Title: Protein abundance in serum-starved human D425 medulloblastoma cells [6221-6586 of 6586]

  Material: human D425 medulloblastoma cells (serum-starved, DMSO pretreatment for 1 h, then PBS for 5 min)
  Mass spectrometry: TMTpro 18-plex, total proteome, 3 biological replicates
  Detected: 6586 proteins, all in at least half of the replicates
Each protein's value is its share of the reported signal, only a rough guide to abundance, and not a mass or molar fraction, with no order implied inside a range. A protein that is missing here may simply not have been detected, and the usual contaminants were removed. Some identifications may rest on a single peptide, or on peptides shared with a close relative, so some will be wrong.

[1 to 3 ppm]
  Ankyrin repeat and BTB/POZ domain-containing protein 2 (ABTB2) [Q8N961]
  Acetyl-CoA carboxylase 2 (ACACB) [O00763]
  Activin receptor type-2A (ACVR2A) [P27037]
  A-kinase anchor protein 5 (AKAP5) [P24588]
  Alpha-ketoglutarate-dependent dioxygenase alkB homolog 3 (ALKBH3) [Q96Q83]
  Alpha-ketoglutarate-dependent dioxygenase alkB homolog 7, mitochondrial (ALKBH7) [Q9BT30]
  Ankyrin repeat domain-containing protein 50 (ANKRD50) [Q9ULJ7]
  AP-1 complex subunit gamma-like 2 (AP1G2) [O75843]
  Amyloid beta precursor like protein 1 (APLP1) [P51693]
  Brefeldin A-inhibited guanine nucleotide-exchange protein 3 (ARFGEF3) [Q5TH69]
  Rho GTPase-activating protein 26 (ARHGAP26) [Q9UNA1]
  Rho GTPase-activating protein 28 (ARHGAP28) [Q9P2N2]
  Rho guanine nucleotide exchange factor 25 (ARHGEF25) [Q86VW2]
  Arrestin-C (ARR3) [P36575]
  Single-strand DNA endonuclease ASTE1 (ASTE1) [Q2TB18]
  Autophagy protein 5 (ATG5) [Q9H1Y0]
  Beta-1,4-galactosyltransferase 3 (B4GALT3) [O60512]
  BBSome complex member BBS1 (BBS1) [Q8NFJ9]
  Breast cancer type 2 susceptibility protein (BRCA2) [P51587]
  Breast cancer metastasis-suppressor 1 (BRMS1) [Q9HCU9]
  Bromodomain and PHD finger-containing protein 3 (BRPF3) [Q9ULD4]
  BTB/POZ domain-containing protein 1 (BTBD1) [Q9H0C5]
  CDK2-associated and cullin domain-containing protein 1 (CACUL1) [Q86Y37]
  Caspase-2 (CASP2) [P42575]
  Coiled-coil and C2 domain-containing protein 2A (CC2D2A) [Q9P2K1]
  Coiled-coil domain-containing protein 174 (CCDC174) [Q6PII3]
  Coiled-coil domain-containing protein 88B (CCDC88B) [A6NC98]
  Coiled-coil domain-containing protein 91 (CCDC91) [Q7Z6B0]
  CCN family member 1 (CCN1) [O00622]
  Cadherin-2 (CDH2) [P19022]
  Rab proteins geranylgeranyltransferase component A 2 (CHML) [P26374]
  CCR4-NOT transcription complex subunit 8 (CNOT8) [Q9UFF9]
  Collagen alpha-2(IV) chain (COL4A2) [P08572]
  Cancer/testis antigen family 45 member A10 (CT45A10) [P0DMU9]
  Beta-catenin-interacting protein 1 (CTNNBIP1) [Q9NSA3]
  Cullin-9 (CUL9) [Q8IWT3]
  Homeobox protein cut-like 2 (CUX2) [O14529]
  Ubiquitin carboxyl-terminal hydrolase CYLD (CYLD) [Q9NQC7]
  Disabled homolog 2-interacting protein (DAB2IP) [Q5VWQ8]
  Polyprenol dehydrogenase (DHRSX) [Q8N5I4]
  Disrupted in schizophrenia 1 protein (DISC1) [Q9NRI5]
  DmX-like protein 1 (DMXL1) [Q9Y485]
  tRNA-dihydrouridine(20a/20b) synthase [NAD(P)+]-like (DUS4L) [O95620]
  Transcription factor E4F1 (E4F1) [Q66K89]
  EEF1A lysine methyltransferase 2 (EEF1AKMT2) [Q5JPI9]
  Etoposide-induced protein 2.4 homolog (EI24) [O14681]
  Eukaryotic translation initiation factor 5A-2 (EIF5A2) [Q9GZV4]
  ETS-related transcription factor Elf-1 (ELF1) [P32519]
  Protein ELFN1 (ELFN1) [P0C7U0]
  Very long chain fatty acid elongase 4 (ELOVL4) [Q9GZR5]
  Cytosolic endo-beta-N-acetylglucosaminidase (ENGASE) [Q8NFI3]
  Ephrin type-B receptor 4 (EPHB4) [P54760]
  ERO1-like protein beta (ERO1B) [Q86YB8]
  Transcription factor ETV6 (ETV6) [P41212]
  EVI5-like protein (EVI5L) [Q96CN4]
  Protein FAM50B (FAM50B) [Q9Y247]
  Fanconi anemia group A protein (FANCA) [O15360]
  FAST kinase domain-containing protein 3, mitochondrial (FASTKD3) [Q14CZ7]
  Protein fem-1 homolog A (FEM1A) [Q9BSK4]
  Forkhead box protein O3 (FOXO3) [O43524]
  Ferric-chelate reductase 1 (FRRS1) [Q6ZNA5]
  Fizzy-related protein homolog (FZR1) [Q9UM11]
  Polypeptide N-acetylgalactosaminyltransferase 1 (GALNT1) [Q10472]
  Granule associated Rac and RHOG effector protein 1 (GARRE1) [O15063]
  GAS2-like protein 1 (GAS2L1) [Q99501]
  Glycerophosphodiester phosphodiesterase domain-containing protein 5 (GDPD5) [Q8WTR4]
  Glycerol kinase 3 (GK3) [Q14409]
  Glycerol-3-phosphate dehydrogenase [NAD(+)], cytoplasmic (GPD1) [P21695]
  GRAM domain-containing protein 2B (GRAMD2B) [Q96HH9]
  Glutathione S-transferase A4 (GSTA4) [O15217]
  General transcription factor II-I repeat domain-containing protein 1 (GTF2IRD1) [Q9UHL9]
  Histone deacetylase 7 (HDAC7) [Q8WUI4]
  Heme-binding protein 2 (HEBP2) [Q9Y5Z4]
  Protein HEXIM2 (HEXIM2) [Q96MH2]
  Hemicentin-2 (HMCN2) [Q8NDA2]
  Neuron-specific calcium-binding protein hippocalcin (HPCA) [P84074]
  Heat shock factor protein 2 (HSF2) [Q03933]
  Basement membrane-specific heparan sulfate proteoglycan core protein (HSPG2) [P98160]
  Intercellular adhesion molecule 5 (ICAM5) [Q9UMF0]
  Interferon alpha-inducible protein 27-like protein 2 (IFI27L2) [Q9H2X8]
  Intraflagellar transport protein 70A (IFT70A) [Q86WT1]
  Type II inositol 1,4,5-trisphosphate 5-phosphatase (INPP5B) [P32019]
  Kelch repeat and BTB domain-containing protein 7 (KBTBD7) [Q8WVZ9]
  Uncharacterized protein KIAA1614 (KIAA1614) [Q5VZ46]
  Lipid droplet-associated hydrolase (LDAH) [Q9H6V9]
  LHFPL tetraspan subfamily member 2 protein (LHFPL2) [Q6ZUX7]
  LIM domain-containing protein 1 (LIMD1) [Q9UGP4]
  Leucine zipper putative tumor suppressor 2 (LZTS2) [Q9BRK4]
  Melanoma-associated antigen 2 (MAGEA2) [P43356]
  Mitogen-activated protein kinase kinase kinase kinase 2 (MAP4K2) [Q12851]
  E3 ubiquitin-protein ligase MARCHF6 (MARCHF6) [O60337]
  Methyl-CpG-binding domain protein 4 (MBD4) [O95243]
  MBT domain-containing protein 1 (MBTD1) [Q05BQ5]
  Protein Mdm4 (MDM4) [O15151]
  Multiple epidermal growth factor-like domains protein 8 (MEGF8) [Q7Z7M0]
  MICAL-like protein 1 (MICALL1) [Q8N3F8]
  Protein MMP24OS (MMP24OS) [A0A0U1RRL7]
  MOB kinase activator 2 (MOB2) [Q70IA6]
  MOB-like protein phocein (MOB4) [Q9Y3A3]
  Phosphatidylinositol-3,5-bisphosphate 3-phosphatase MTMR8 (MTMR8) [Q96EF0]
  Nuclear distribution protein nudE-like 1 (NDEL1) [Q9GZM8]
  NHS-like protein 1 (NHSL1) [Q5SYE7]
  Glycylpeptide N-tetradecanoyltransferase 2 (NMT2) [O60551]
  Protein NPAT (NPAT) [Q14207]
  PAN2-PAN3 deadenylation complex subunit PAN3 (PAN3) [Q58A45]
  PAS domain-containing serine/threonine-protein kinase (PASK) [Q96RG2]
  PDZ domain-containing protein 11 (PDZD11) [Q5EBL8]
  Peroxisome biogenesis factor 2 (PEX2) [P28328]
  Piezo-type mechanosensitive ion channel component 1 (PIEZO1) [Q92508]
  Pleckstrin homology domain-containing family M member 2 (PLEKHM2) [Q8IWE5]
  Phosphomannomutase 1 (PMM1) [Q92871]
  Calcium-independent phospholipase A2-gamma (PNPLA8) [Q9NP80]
  DNA polymerase epsilon subunit 4 (POLE4) [Q9NR33]
  Phosphopantothenoylcysteine decarboxylase (PPCDC) [Q96CD2]
  Protein phosphatase 1 regulatory subunit 12B (PPP1R12B) [O60237]
  Peroxisome proliferator-activated receptor gamma coactivator-related protein 1 (PPRC1) [Q5VV67]
  Histone-lysine N-methyltransferase PRDM16 (PRDM16) [Q9HAZ2]
  Receptor-type tyrosine-protein phosphatase delta (PTPRD) [P23468]
  Receptor-type tyrosine-protein phosphatase kappa (PTPRK) [Q15262]
  Coiled-coil domain-containing protein R3HCC1L (R3HCC1L) [Q7Z5L2]
  Meiotic recombination protein REC8 homolog (REC8) [O95072]
  Regulator of G-protein signaling 20 (RGS20) [O76081]
  Chaperone Ric-8B (RIC8B) [Q9NVN3]
  Ribonuclease H1 (RNASEH1) [O60930]
  E3 ubiquitin-protein ligase RNF168 (RNF168) [Q8IYW5]
  X-linked retinitis pigmentosa GTPase regulator (RPGR) [Q92834]
  Ribitol-5-phosphate xylosyltransferase 1 (RXYLT1) [Q9Y2B1]
  SAYSvFN domain-containing protein 1 (SAYSD1) [Q9NPB0]
  Sharpin (SHARPIN) [Q9H0F6]
  Ski-like protein (SKIL) [P12757]
  Solute carrier family 25 member 32 (SLC25A32) [Q9H2D1]
  Proton-coupled zinc antiporter SLC30A5 (SLC30A5) [Q8TAD4]
  Choline transporter-like protein 2 (SLC44A2) [Q8IWA5]
  Sodium/calcium exchanger 1 (SLC8A1) [P32418]
  Sodium/hydrogen exchanger 9B2 (SLC9B2) [Q86UD5]
  Spermatogenesis-associated protein 2 (SPATA2) [Q9UM82]
  Sequestosome-1 (SQSTM1) [Q13501]
  Stromal interaction molecule 2 (STIM2) [Q9P246]
  Rho GTPase-activating protein SYDE2 (SYDE2) [Q5VT97]
  Synemin (SYNM) [O15061]
  Transcription initiation factor TFIID subunit 4B (TAF4B) [Q92750]
  TBC1 domain family member 9 (TBC1D9) [Q6ZT07]
  TBCC domain-containing protein 1 (TBCCD1) [Q9NVR7]
  Transcription elongation factor A N-terminal and central domain-containing protein 2 (TCEANC2) [Q96MN5]
  THAP domain-containing protein 11 (THAP11) [Q96EK4]
  Mitochondrial import inner membrane translocase subunit Tim17-A (TIMM17A) [Q99595]
  Transmembrane protein 115 (TMEM115) [Q12893]
  Transmembrane protein 177 (TMEM177) [Q53S58]
  TOM1-like protein 1 (TOM1L1) [O75674]
  Mitochondrial import receptor subunit TOM7 homolog (TOMM7) [Q9P0U1]
  Trophoblast glycoprotein (TPBG) [Q13641]
  Triple functional domain protein (TRIO) [O75962]
  TSC22 domain family protein 4 (TSC22D4) [Q9Y3Q8]
  tRNA-splicing endonuclease subunit Sen15 (TSEN15) [Q8WW01]
  Testis-specific Y-encoded-like protein 1 (TSPYL1) [Q9H0U9]
  Tetratricopeptide repeat protein 31 (TTC31) [Q49AM3]
  Tuftelin (TUFT1) [Q9NNX1]
  Tumor suppressor candidate 2 (TUSC2) [O75896]
  E3 ubiquitin-protein ligase E3D (UBE3D) [Q7Z6J8]
  Ubinuclein-1 (UBN1) [Q9NPG3]
  Serine/threonine-protein kinase ULK1 (ULK1) [O75385]
  Ubiquinol-cytochrome c reductase complex assembly factor 2 (UQCC2) [Q9BRT2]
  Ubiquitin carboxyl-terminal hydrolase 25 (USP25) [Q9UHP3]
  Ubiquitin carboxyl-terminal hydrolase 30 (USP30) [Q70CQ3]
  WD repeat-containing protein 91 (WDR91) [A4D1P6]
  Telomerase Cajal body protein 1 (WRAP53) [Q9BUR4]
  Protein KIBRA (WWC1) [Q8IX03]
  Zinc finger and BTB domain-containing protein 25 (ZBTB25) [P24278]
  Zinc finger and BTB domain-containing protein 38 (ZBTB38) [Q8NAP3]
  Zinc finger and BTB domain-containing protein 43 (ZBTB43) [O43298]
  Zinc finger and BTB domain-containing protein 5 (ZBTB5) [O15062]
  Zinc finger and BTB domain-containing protein 7B (ZBTB7B) [O15156]
  Zinc finger FYVE domain-containing protein 26 (ZFYVE26) [Q68DK2]
  Zinc finger protein with KRAB and SCAN domains 2 (ZKSCAN2) [Q63HK3]
  Zinc finger protein 277 (ZNF277) [Q9NRM2]
  Zinc finger protein 574 (ZNF574) [Q6ZN55]
  Zinc finger protein 8 (ZNF8) [P17098]

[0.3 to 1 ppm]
  Lysosomal cobalamin transporter ABCD4 (ABCD4) [O14678]
  Protein ABHD14A (ABHD14A) [Q9BUJ0]
  Actin-related protein 3B (ACTR3B) [Q9P1U1]
  Acylphosphatase-2 (ACYP2) [P14621]
  Disintegrin and metalloproteinase domain-containing protein 28 (ADAM28) [Q9UKQ2]
  Retinaldehyde dehydrogenase 3 (ALDH1A3) [P47895]
  Amphoterin-induced protein 1 (AMIGO1) [Q86WK6]
  Angiomotin (AMOT) [Q4VCS5]
  Ankyrin repeat domain-containing protein 26 (ANKRD26) [Q9UPS8]
  AP-1 complex subunit sigma-1A (AP1S1) [P61966]
  Amyloid beta precursor protein binding family B member 1 (APBB1) [O00213]
  Rho GTPase-activating protein 32 (ARHGAP32) [A7KAX9]
  Rho guanine nucleotide exchange factor 28 (ARHGEF28) [Q8N1W1]
  ADP-ribosylation factor-like protein 13B (ARL13B) [Q3SXY8]
  Polycomb group protein ASXL1 (ASXL1) [Q8IXJ9]
  Cyclic AMP-dependent transcription factor ATF-7 (ATF7) [P17544]
  Cysteine protease ATG4C (ATG4C) [Q96DT6]
  Phospholipid-transporting ATPase IF (ATP11B) [Q9Y2G3]
  RNA 5'-monophosphate methyltransferase (BCDIN3D) [Q7Z5W3]
  Bcl-2-like protein 12 (BCL2L12) [Q9HB09]
  BCL-6 corepressor-like protein 1 (BCORL1) [Q5H9F3]
  Biogenesis of lysosome-related organelles complex 1 subunit 3 (BLOC1S3) [Q6QNY0]
  Biorientation of chromosomes in cell division protein 1 (BOD1) [Q96IK1]
  Bromodomain and WD repeat-containing protein 1 (BRWD1) [Q9NSI6]
  C1GALT1-specific chaperone 1 (C1GALT1C1) [Q96EU7]
  Uncharacterized protein C8orf76 (C8orf76) [Q96K31]
  UPF0598 protein C8orf82 (C8orf82) [Q6P1X6]
  Caveolin-1 (CAV1) [Q03135]
  Coiled-coil domain-containing protein 177 (CCDC177) [Q9NQR7]
  Coiled-coil domain-containing protein 32 (CCDC32) [Q9BV29]
  Centromere protein U (CENPU) [Q71F23]
  Centrosomal protein of 152 kDa (CEP152) [O94986]
  Mitochondrial intermembrane space import and assembly protein 40 (CHCHD4) [Q8N4Q1]
  Cytosolic iron-sulfur assembly component 2B (CIAO2B) [Q9Y3D0]
  Cyclin-dependent kinase 2-interacting protein (CINP) [Q9BW66]
  H(+)/Cl(-) exchange transporter 5 (CLCN5) [P51795]
  Cytochrome c oxidase assembly factor 4 homolog, mitochondrial (COA4) [Q9NYJ1]
  Atypical kinase COQ8B, mitochondrial (COQ8B) [Q96D53]
  Cytoplasmic polyadenylation element-binding protein 4 (CPEB4) [Q17RY0]
  Lambda-crystallin homolog (CRYL1) [Q9Y2S2]
  Di-N-acetylchitobiase (CTBS) [Q01459]
  Cytoplasmic FMR1-interacting protein 1 (CYFIP1) [Q7L576]
  Epithelial discoidin domain-containing receptor 1 (DDR1) [Q08345]
  DENN domain-containing protein 10 (DENND10) [Q8TCE6]
  Diacylglycerol kinase zeta (DGKZ) [Q13574]
  Disco-interacting protein 2 homolog A (DIP2A) [Q14689]
  RNA/RNP complex-1-interacting phosphatase (DUSP11) [O75319]
  Transcription factor COE4 (EBF4) [Q9BQW3]
  Estrogen-related receptor gamma (ESRRG) [P62508]
  Protein FAM117A (FAM117A) [Q9C073]
  FGFR1 oncogene partner 2 (FGFR1OP2) [Q9NVK5]
  Bis(5'-adenosyl)-triphosphatase (FHIT) [P49789]
  Gamma-aminobutyric acid receptor-associated protein-like 1 (GABARAPL1) [Q9H0R8]
  G antigen 4 (GAGE4) [P0DSO3]
  Polypeptide N-acetylgalactosaminyltransferase 13 (GALNT13) [Q8IUC8]
  Golgin subfamily A member 7 (GOLGA7) [Q7Z5G4]
  Vasculin (GPBP1) [Q86WP2]
  Growth factor receptor-bound protein 10 (GRB10) [Q13322]
  Progranulin (GRN) [P28799]
  Gasdermin-E (GSDME) [O60443]
  Glutathione S-transferase Mu 4 (GSTM4) [Q03013]
  Histone deacetylase 4 (HDAC4) [P56524]
  Intraflagellar transport protein 80 homolog (IFT80) [Q9P2H3]
  KAT8 regulatory NSL complex subunit 2 (KANSL2) [Q9H9L4]
  Kinesin-like protein KIF16B (KIF16B) [Q96L93]
  Kelch domain-containing protein 2 (KLHDC2) [Q9Y2U9]
  Kelch-like protein 29 (KLHL29) [Q96CT2]
  Xylosyl- and glucuronyltransferase LARGE2 (LARGE2) [Q8N3Y3]
  Lysosomal cobalamin transport escort protein LMBD1 (LMBRD1) [Q9NUN5]
  LYR motif-containing protein 9 (LYRM9) [A8MSI8]
  Microtubule-associated serine/threonine-protein kinase 2 (MAST2) [Q6P0Q8]
  DNA helicase MCM8 (MCM8) [Q9UJA3]
  Mucolipin-1 (MCOLN1) [Q9GZU1]
  MAPK regulated corepressor interacting protein 2 (MCRIP2) [Q9BUT9]
  Homeobox protein Meis2 (MEIS2) [O14770]
  12S rRNA N(4)-cytidine methyltransferase METTL15 (METTL15) [A6NJ78]
  Ubiquitin carboxyl-terminal hydrolase MINDY-1 (MINDY1) [Q8N5J2]
  Myosin-14 (MYH14) [Q7Z406]
  Unconventional myosin-X (MYO10) [Q9HD67]
  SOSS complex subunit B1 (NABP2) [Q9BQ15]
  Nuclear factor 1 A-type (NFIA) [Q12857]
  Nuclear transcription factor Y subunit alpha (NFYA) [P23511]
  Actin remodeling regulator NHS (NHS) [Q6T4R5]
  Serine/threonine-protein kinase NLK (NLK) [Q9UBE8]
  Neurogenic locus notch homolog protein 1 (NOTCH1) [P46531]
  GATOR1 complex protein NPRL3 (NPRL3) [Q12980]
  Tudor-interacting repair regulator protein (NUDT16L1) [Q9BRJ7]
  ORC ubiquitin ligase 1 (OBI1) [Q5W0B1]
  2-oxoglutarate and iron-dependent oxygenase domain-containing protein 2 (OGFOD2) [Q6N063]
  ORM1-like protein 2 (ORMDL2) [Q53FV1]
  Oxysterol-binding protein-related protein 2 (OSBPL2) [Q9H1P3]
  Protein mono-ADP-ribosyltransferase PARP10 (PARP10) [Q53GL7]
  E3 ubiquitin-protein ligase pellino homolog 1 (PELI1) [Q96FA3]
  E3 ubiquitin-protein ligase pellino homolog 2 (PELI2) [Q9HAT8]
  E3 SUMO-protein ligase PIAS1 (PIAS1) [O75925]
  Phosphoinositide 3-kinase adapter protein 1 (PIK3AP1) [Q6ZUJ8]
  Phosphatidylserine decarboxylase proenzyme, mitochondrial (PISD) [Q9UG56]
  E3 ubiquitin-protein ligase Praja-2 (PJA2) [O43164]
  Serine/threonine-protein kinase N3 (PKN3) [Q6P5Z2]
  Lysosomal phospholipase A and acyltransferase (PLA2G15) [Q8NCC3]
  DNA-directed DNA/RNA polymerase mu (POLM) [Q9NP87]
  Protein phosphatase PTC7 homolog (PPTC7) [Q8NI37]
  cAMP-dependent protein kinase catalytic subunit beta (PRKACB) [P22694]
  Proline-rich protein 36 (PRR36) [Q9H6K5]
  Presenilin-2 (PSEN2) [P49810]
  2-phosphoxylose phosphatase 1 (PXYLP1) [Q8TE99]
  Ras GTPase-activating protein 2 (RASA2) [Q15283]
  Retinoblastoma-like protein 2 (RBL2) [Q08999]
  Probable RNA-binding protein 46 (RBM46) [Q8TBY0]
  Rhotekin-2 (RTKN2) [Q8IZC4]
  Rotatin (RTTN) [Q86VV8]
  AP-4 complex accessory subunit RUSC2 (RUSC2) [Q8N2Y8]
  RUS family member 1 (RUSF1) [Q96GQ5]
  Selenoprotein K (SELENOK) [Q9Y6D0]
  SH3 domain-binding protein 4 (SH3BP4) [Q9P0V3]
  SH3KBP1-binding protein 1 (SHKBP1) [Q8TBC3]
  Paired amphipathic helix protein Sin3b (SIN3B) [O75182]
  Long-chain fatty acid transport protein 1 (SLC27A1) [Q6PCB7]
  SLIT and NTRK-like protein 5 (SLITRK5) [O94991]
  Cytospin-B (SPECC1) [Q5M775]
  Serine/arginine-rich splicing factor 8 (SRSF8) [Q9BRL6]
  Serine/threonine-protein kinase 38 (STK38) [Q15208]
  Striatin-interacting protein 2 (STRIP2) [Q9ULQ0]
  Formylglycine-generating enzyme (SUMF1) [Q8NBK3]
  TBC1 domain family member 31 (TBC1D31) [Q96DN5]
  Cellular tumor antigen p53 (TP53) [P04637]
  Tripartite motif-containing protein 3 (TRIM3) [O75382]
  TSC22 domain family protein 3 (TSC22D3) [Q99576]
  Tetratricopeptide repeat protein 9A (TTC9) [Q92623]
  Uridine-cytidine kinase 1 (UCK1) [Q9HA47]
  2-hydroxyacylsphingosine 1-beta-galactosyltransferase (UGT8) [Q16880]
  Uracil phosphoribosyltransferase homolog (UPRT) [Q96BW1]
  Ubiquitin carboxyl-terminal hydrolase 20 (USP20) [Q9Y2K6]
  Ubiquitin carboxyl-terminal hydrolase 27 (USP27X) [A6NNY8]
  Ubiquitin carboxyl-terminal hydrolase 4 (USP4) [Q13107]
  UV-stimulated scaffold protein A (UVSSA) [Q2YD98]
  Intermembrane lipid transfer protein VPS13D (VPS13D) [Q5THJ4]
  WD repeat-containing protein 19 (WDR19) [Q8NEZ3]
  WD repeat-containing protein 76 (WDR76) [Q9H967]
  Zinc finger and BTB domain-containing protein 34 (ZBTB34) [Q8NCN2]
  Zinc finger and BTB domain-containing protein 7A (ZBTB7A) [O95365]
  AN1-type zinc finger protein 1 (ZFAND1) [Q8TCF1]
  Zinc finger protein 660 (ZNF660) [Q6AZW8]
  Zinc finger protein 761 (ZNF761) [Q86XN6]
  Zinc finger and SCAN domain-containing protein 20 (ZSCAN20) [P17040]
  Zinc finger and SCAN domain-containing protein 31 (ZSCAN31) [Q96LW9]

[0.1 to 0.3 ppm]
  Kynurenine/alpha-aminoadipate aminotransferase, mitochondrial (AADAT) [Q8N5Z0]
  Aryl hydrocarbon receptor (AHR) [P35869]
  Probable phospholipid-transporting ATPase IIB (ATP9B) [O43861]
  Centrosomal protein of 63 kDa (CEP63) [Q96MT8]
  Cryptochrome-2 (CRY2) [Q49AN0]
  Dynein axonemal light chain 1 (DNAL1) [Q4LDG9]
  Dedicator of cytokinesis protein 6 (DOCK6) [Q96HP0]
  E3 ubiquitin-protein ligase DZIP3 (DZIP3) [Q86Y13]
  ETS-related transcription factor Elf-2 (ELF2) [Q15723]
  Glucose-fructose oxidoreductase domain-containing protein 1 (GFOD1) [Q9NXC2]
  Heterogeneous nuclear ribonucleoprotein A1-like 2 (HNRNPA1L2) [Q32P51]
  Junction plakoglobin (JUP) [P14923]
  Lysine-specific demethylase 7A (KDM7A) [Q6ZMT4]
  Centrosomal protein kizuna (KIZ) [Q2M2Z5]
  Phosphatidate phosphatase LPIN1 (LPIN1) [Q14693]
  Volume-regulated anion channel subunit LRRC8B (LRRC8B) [Q6P9F7]
  U7 snRNA-associated Sm-like protein LSm11 (LSM11) [P83369]
  Ribosome assembly protein METTL17, mitochondrial (METTL17) [Q9H7H0]
  MPN domain-containing protein (MPND) [Q8N594]
  Mitochondrial ribosome-associated GTPase 2 (MTG2) [Q9H4K7]
  COUP transcription factor 2 (NR2F2) [P24468]
  Centriole and centriolar satellite protein OFD1 (OFD1) [O75665]
  Plexin-A2 (PLXNA2) [O75051]
  Plexin-A3 (PLXNA3) [P51805]
  DNA-directed RNA polymerase III subunit RPC8 (POLR3H) [Q9Y535]
  Pre-mRNA-processing factor 40 homolog B (PRPF40B) [Q6NWY9]
  Ras-related protein Rab-11A (RAB11A) [P62491]
  Probable RNA-binding protein 23 (RBM23) [Q86U06]
  RNA-binding protein 4B (RBM4B) [Q9BQ04]
  RANBP2-like and GRIP domain-containing protein 2 (RGPD2) [P0DJD1]
  snRNA-activating protein complex subunit 2 (SNAPC2) [Q13487]
  Transforming acidic coiled-coil-containing protein 1 (TACC1) [O75410]
  Transcription elongation factor A protein 2 (TCEA2) [Q15560]
  Ubiquitin carboxyl-terminal hydrolase 38 (USP38) [Q8NB14]
  WD repeat-containing protein WRAP73 (WRAP73) [Q9P2S5]
  Zinc finger homeobox protein 4 (ZFHX4) [Q86UP3]
  Zinc finger MIZ domain-containing protein 1 (ZMIZ1) [Q9ULJ6]

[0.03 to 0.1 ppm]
  CaM kinase-like vesicle-associated protein (CAMKV) [Q8NCB2]
  Coiled-coil domain-containing protein 18 (CCDC18) [Q5T9S5]
  Myocyte-specific enhancer factor 2A (MEF2A) [Q02078]
  6-phosphofructo-2-kinase/fructose-2,6-bisphosphatase 3 (PFKFB3) [Q16875]
  cAMP-dependent protein kinase inhibitor alpha (PKIA) [P61925]
  Sex comb on midleg-like protein 4 (SCML4) [Q8N228]